## Mus musculus Flnb – Filamin-B (entries 1 to 202 of 606)

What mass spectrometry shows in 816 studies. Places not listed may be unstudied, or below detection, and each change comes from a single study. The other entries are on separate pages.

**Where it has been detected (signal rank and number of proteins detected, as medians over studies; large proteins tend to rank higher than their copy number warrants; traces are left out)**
- liver sinusoidal endothelial cells [#6 of 6500 (1 study)]
- KPK cells [#7 of 3700 (1 study)]
- peritoneal exudate cells [#8 of 4700 (1 study)]
- skin fibroblasts [#9 of 5400 (1 study)]
- liver endothelial cells [#8 of 4100 (1 study)]
- cortical astrocytes [#8 of 3900 (2 studies, 3 to 13)]
- KP-1 cells [#8 of 3600 (1 study)]
- MH22a cells [#13 of 6300 (1 study)]
- pericytes [#13 of 5000 (1 study)]
- colon epithelium (Mus musculus with Citrobacter rodentium) [#15 of 6300 (1 study)]
- LLC cells [#14 of 5500 (1 study)]
- lung fibroblasts [#17 of 7100 (1 study)]
- CLU177 cells [#13 of 4100 (1 study)]
- TtT/GF cells [#9 of 2000 (1 study)]
- mammary tumor cells [#11 of 2700 (1 study)]
- Hoxb8-FL cells [#12 of 2600 (1 study)]
- fibroblasts [#20 of 6400 (2 studies, 9 to 31)]
- kidney medullary cells [#17 of 4200 (1 study)]
- E0771 cells [#23 of 6000 (1 study)]
- MPC3 cells [#16 of 2500 (1 study)]
- colon epithelial cells [#23 of 4700 (5 studies, 9 to 120)]
- iKras PDAC cells [#24 of 5100 (1 study)]
- forebrain [#32 of 7600 (1 study)]
- cortical thymic epithelial cells [#20 of 2900 (1 study)]
- ML-1 cells [#34 of 7000 (1 study)]
- LM3 cells [#31 of 5800 (1 study)]
- glomerular endothelial cells [#26 of 4000 (1 study)]
- embryo head [#36 of 7400 (1 study)]
- spinal cord neural stem cells [#34 of 5400 (1 study)]
- peritoneal macrophages [#41 of 6800 (1 study)]
- reprogrammed hepatocytes [#32 of 3800 (1 study)]
- blood basophils [#35 of 3700 (1 study)]
- hepatocellular carcinoma tumor [#22 of 1100 (1 study)]
- alveolar type 2 cells [#42 of 3700 (1 study)]
- lymph node T cells [#58 of 7000 (1 study)]
- proximal colon [#54 of 5900 (1 study)]
- calvarial osteoblasts [#50 of 4800 (1 study)]
- bEnd.3 cells [#53 of 5300 (2 studies, 3 to 100)]
- peritoneal mast cells [#50 of 4700 (1 study)]
- distal colon [#59 of 6000 (1 study)]
- lung tumor-derived cells [#33 of 1800 (1 study)]
- submandibular gland [#50 of 3900 (1 study)]
- blood progenitor cells [#74 of 8300 (1 study)]
- NIH-3T3 cells [#61 of 4300 (9 studies, middle half 29 to 86)]
- tenocytes [#74 of 6200 (1 study)]
- mesangial cells [#58 of 3500 (1 study)]
- NSC-34 cells [#80 of 6300 (1 study)]
- B16-F10 cells [#93 of 7400 (1 study)]
- gastric epithelial cells [#73 of 4400 (1 study)]
- skeletal muscle endothelial cells [#32 of 810 (1 study)]
- blastocyst [#75 of 4200 (5 studies, 20 to 250)]
- colon (Mus musculus with Citrobacter rodentium) [#83 of 4700 (1 study)]
- glomeruli [#120 of 9700 (1 study)]
- muscle satellite cells [#67 of 2700 (1 study)]
- intestinal organoids [#88 of 4600 (3 studies, 28 to 460)]
- cecum [#86 of 4200 (1 study)]
- heart endothelial cells [#38 of 820 (1 study)]
- cortico-hippocampal neurons [#82 of 3800 (1 study)]
- mast cells [#110 of 6600 (1 study)]
- NCU10K cells [#83 of 3600 (1 study)]
- colonic mucus [#55 of 1500 (1 study)]
- embryonic fibroblasts [#100 of 4800 (26 studies, middle half 26 to 170)]
- pulmonary artery smooth muscle cells [#69 of 2200 (1 study)]
- mIMCD-3 cells [#100 of 5100 (2 studies, 41 to 170)]
- colon [#85 of 3300 (12 studies, middle half 63 to 100)]
- mini-oocytes [#120 of 6000 (1 study)]
- sublingual gland [#96 of 3900 (1 study)]
- trachea [#57 of 1300 (1 study)]
- cardiac endothelial cells [#74 of 2100 (1 study)]
- C2C12 cells [#130 of 6100 (2 studies, 85 to 170)]
- diaphragm [#130 of 6100 (1 study)]
- AML cells [#130 of 5600 (1 study)]
- full-grown oocytes [#96 of 3200 (2 studies, 75 to 120)]
- CT26 cells [#80 of 2100 (1 study)]
- brain endothelial cells [#100 of 3100 (7 studies, 27 to 320)]
- lung tumor [#130 of 5000 (2 studies, 96 to 160)]
- colon enterocytes [#72 of 1500 (1 study)]
- podocytes [#140 of 5500 (2 studies, 11 to 270)]
- ileum [#76 of 1600 (3 studies, 68 to 380)]
- lung endothelial cells [#60 of 900 (1 study)]
- aortic arch [#91 of 1900 (2 studies, 56 to 130)]
- Hoxb8 progenitor cells [#140 of 4800 (1 study)]
- GT1-7 cells [#130 of 3700 (1 study)]
- lymph node fibroblastic reticular cells [#110 of 2800 (1 study)]
- 1-cell embryo [#96 of 2000 (2 studies, 74 to 120)]
- forepaw [#130 of 3500 (1 study)]
- neocortex [#160 of 5100 (1 study)]
- gastruloids [#160 of 5000 (1 study)]
- posterior presomitic mesoderm [#190 of 7400 (1 study)]
- type II pneumocytes [#91 of 1600 (1 study)]
- B16 cells [#170 of 5600 (1 study)]
- anterior presomitic mesoderm [#210 of 7500 (1 study)]
- somites [#210 of 7500 (1 study)]
- 2-cell embryo [#100 of 1800 (2 studies, 86 to 120)]
- peripheral nerve [#130 of 2900 (1 study)]
- kidney glomerulus [#240 of 8800 (1 study)]
- intestinal villus [#82 of 1000 (1 study)]
- 8-cell embryo [#110 of 1900 (4 studies, 81 to 260)]
- CGR8 cells [#210 of 6000 (1 study)]
- 4-cell embryo [#110 of 1700 (4 studies, 81 to 270)]
- embryo [#200 of 5400 (2 studies, 170 to 230)]
- C2C12 myoblasts [#110 of 1700 (1 study)]
- colon absorptive progenitor cells [#110 of 1600 (1 study)]
- cortical cultures (Mus musculus with Human alphaherpesvirus 1) [#180 of 4100 (1 study)]
- primary myoblasts [#200 of 5000 (2 studies, 130 to 260)]
- induced regulatory T cells [#170 of 3800 (1 study)]
- pancreatic cancer cells [#240 of 7100 (1 study)]
- Ba/F3 cells [#200 of 4900 (3 studies, 120 to 600)]
- cerebral microvessels [#140 of 2300 (1 study)]
- RIL-175 cells [#120 of 1900 (1 study)]
- back skin dermis [#130 of 1900 (1 study)]
- feces (microbial community with Mus musculus) [#81 of 750 (1 study)]
- ear dermis [#130 of 2000 (1 study)]
- abscess interface (Mus musculus with Staphylococcus aureus) [#140 of 2200 (1 study)]
- kidney [#210 of 4800 (28 studies, middle half 110 to 520)]
- aorta [#190 of 3600 (5 studies, 61 to 690)]
- metaphase II oocytes [#130 of 1600 (1 study)]
- AML12 cells [#200 of 3900 (2 studies, 23 to 370)]
- lung adenocarcinoma cells [#240 of 5500 (1 study)]
- intestinal crypts [#200 of 3800 (2 studies, 170 to 230)]
- kidney (Mus musculus with Mouse kidney parvovirus) [#150 of 2100 (1 study)]
- retinal progenitor cells [#220 of 4700 (1 study)]
- colon crypt stem cells [#130 of 1600 (1 study)]
- pancreatic cancer organoids [#230 of 5100 (1 study)]
- RAW264.7 cells (Mus musculus with Streptococcus suis) [#180 of 2800 (1 study)]
- spleen [#270 of 6600 (11 studies, middle half 240 to 1300)]
- large intestine [#290 of 7300 (1 study)]
- middle cerebral artery [#110 of 1100 (1 study)]
- pancreatic islets [#260 of 5500 (7 studies, 17 to 650)]
- kidney cortex [#150 of 1700 (2 studies, 120 to 180)]
- immortalized macrophages [#250 of 4900 (1 study)]
- hepatoma cells [#340 of 8600 (1 study)]
- sciatic nerve [#270 of 5500 (6 studies, 23 to 430)]
- back skin [#220 of 3600 (1 study)]
- spermatogonia [#280 of 5900 (2 studies, 220 to 350)]
- MC3T3 cells [#84 of 480 (1 study)]
- MIN6 cells [#290 of 5600 (2 studies, 74 to 500)]
- kidney abscess (Mus musculus with Staphylococcus aureus) [#180 of 2100 (1 study)]
- head [#300 of 5800 (1 study)]
- nucleus pulposus [#260 of 4300 (1 study)]
- MEF cells [#290 of 5100 (1 study)]
- colon secretory progenitor cells [#140 of 1100 (1 study)]
- Neuro-2a cells [#350 of 6900 (3 studies, 220 to 570)]
- Pfa1 cells [#270 of 4100 (1 study)]
- lens fiber cells [#200 of 2300 (1 study)]
- embryonic stem cells [#300 of 4900 (26 studies, middle half 140 to 710)]
- neural progenitor cells [#210 of 2400 (3 studies, 150 to 1400)]
- spinal cord stem cell cultures [#300 of 4900 (1 study)]
- urinary catheter (Mus musculus with Enterococcus faecalis) [#51 of 140 (1 study)]
- lung [#310 of 5000 (22 studies, middle half 130 to 670)]
- small intestine [#320 of 5200 (3 studies, 38 to 510)]
- MII oocytes [#270 of 3800 (4 studies, 89 to 500)]
- morula [#220 of 2400 (4 studies, 110 to 550)]
- Th2 cells [#390 of 7200 (2 studies, 330 to 440)]
- Hepa 1-6 cells [#410 of 7800 (1 study)]
- colon tuft cells [#140 of 830 (1 study)]
- germinal vesicle oocytes [#290 of 3800 (2 studies, 120 to 460)]
- intestine [#370 of 6000 (4 studies, 31 to 1000)]
- late 2-cell embryo [#350 of 5200 (2 studies, 260 to 430)]
- spleen T cells [#280 of 3300 (1 study)]
- granulosa cells [#280 of 3200 (1 study)]
- fetal liver HSPCs [#310 of 3800 (1 study)]
- late 1-cell embryo [#370 of 5200 (2 studies, 270 to 460)]
- small cell lung cancer cells [#380 of 5700 (1 study)]
- lineage-negative bone marrow cells [#320 of 4000 (1 study)]
- intestinal epithelial cells [#430 of 7300 (1 study)]
- Renca cells [#150 of 920 (1 study)]
- jejunum [#350 of 4500 (4 studies, 31 to 500)]
- thymus [#460 of 7800 (3 studies, 440 to 920)]
- cortical projection neurons [#200 of 1400 (1 study)]
- pancreatic epithelial cells [#400 of 5400 (1 study)]
- heart infarct border zone [#300 of 2900 (1 study)]
- heart left ventricle [#360 of 4200 (5 studies, 230 to 1300)]
- cortical cultures [#290 of 2700 (2 studies, 130 to 440)]
- skin [#290 of 2600 (4 studies, 72 to 760)]
- C2C12 myotubes [#350 of 3700 (4 studies, 140 to 740)]
- Pfa1 embryonic fibroblasts [#250 of 1900 (1 study)]
- B cells [#470 of 6000 (3 studies, 120 to 1200)]
- kidney tubules [#480 of 6100 (2 studies, 440 to 510)]
- cecal submucosal edema [#280 of 2100 (1 study)]
- Th17 cells [#420 of 4600 (2 studies, 320 to 530)]
- small intestine epithelium [#410 of 4200 (2 studies, 310 to 510)]
- pancreas [#530 of 7000 (3 studies, 27 to 780)]
- γδT17 cells [#490 of 6100 (1 study)]
- epididymal white adipose tissue [#430 of 4600 (4 studies, 120 to 1200)]
- tendon [#350 of 3000 (2 studies, 250 to 450)]
- cochlea [#230 of 1300 (1 study)]
- renal proximal tubule cells [#300 of 2000 (1 study)]
- RAW264.7 cells [#470 of 4900 (5 studies, 170 to 1200)]
- lacrimal gland [#260 of 1500 (1 study)]
- cortical neurons (Mus musculus with West Nile virus) [#480 of 4800 (1 study)]
- pancreatic beta cells [#370 of 2700 (2 studies, 360 to 370)]
- visceral adipose tissue [#560 of 6300 (2 studies, 390 to 730)]
- subcutaneous adipose tissue [#560 of 6200 (2 studies, 410 to 710)]
- oocytes and preimplantation embryos [#360 of 2600 (1 study)]
- monocytic MDSCs [#310 of 1900 (1 study)]
- cultured microglia [#620 of 7000 (1 study)]
- stomach [#660 of 7700 (3 studies, 570 to 770)]
- liver [#510 of 4500 (93 studies, middle half 240 to 860)]
- cardiac outflow tract [#600 of 6200 (1 study)]
- BV-2 cells [#610 of 6000 (5 studies, 390 to 1100)]
- intestinal juice [#150 of 360 (1 study)]